Title: Proteins co-purifying with HA-tagged wild-type KIF1C from differentiated human SH-SY5Y cells

KIF1C is a kinesin-3 motor that carries cargo along microtubules, and its mutations cause hereditary spastic paraplegia. Human SH-SY5Y neuroblastoma cells stably expressing HA-tagged wild-type KIF1C were differentiated toward a neuronal state with retinoic acid and then BDNF. Bound proteins were captured on anti-HA beads and compared with pull-downs from cells expressing the HA tag alone. The spectra were matched against mouse protein sequences, so proteins carry the names of their mouse orthologs.

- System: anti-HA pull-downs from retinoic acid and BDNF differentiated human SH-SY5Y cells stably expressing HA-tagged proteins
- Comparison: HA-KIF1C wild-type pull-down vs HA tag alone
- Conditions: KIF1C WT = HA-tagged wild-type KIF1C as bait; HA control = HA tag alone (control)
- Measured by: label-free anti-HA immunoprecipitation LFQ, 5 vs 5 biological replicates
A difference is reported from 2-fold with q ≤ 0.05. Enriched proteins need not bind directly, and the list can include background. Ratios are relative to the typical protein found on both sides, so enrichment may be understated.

Of 1178 proteins compared, 11 were enriched.

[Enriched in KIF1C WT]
Kinesin-like protein KIF1C (Kif1c): 11000x, q=2e-07; Protein mago nashi homolog (Magoh/Magohb): 8.2x, q=0.0007; RNA-binding protein 8A (Rbm8a): 5.7x, q=0.0003; Chromatin target of PRMT1 protein (Chtop): 3.9x, q=0.005; Pinin (Pnn): 3.3x, q=0.05; Histone deacetylase complex subunit SAP18 (Sap18): 3.1x, q=0.005; Eukaryotic initiation factor 4A-III (Eif4a3): 3x, q=0.003; Apoptotic chromatin condensation inducer in the nucleus (Acin1): 3x, q=0.05.

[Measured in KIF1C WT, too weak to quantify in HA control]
Kinesin-like protein KIF1B (Kif1b): 5/5 replicates; Protein CASC3 (Casc3): 5/5 replicates; Coiled-coil domain-containing protein 9 (Ccdc9): 4/5 replicates.

Besides the bait, the enriched proteins include core exon junction complex components (MAGOH, RBM8A, EIF4A3, CASC3) and members of the ASAP/PSAP complexes that bind it (ACIN1, PNN, SAP18). KIF1B is closely related to KIF1C, so part of its signal may come from peptides shared with the overexpressed bait.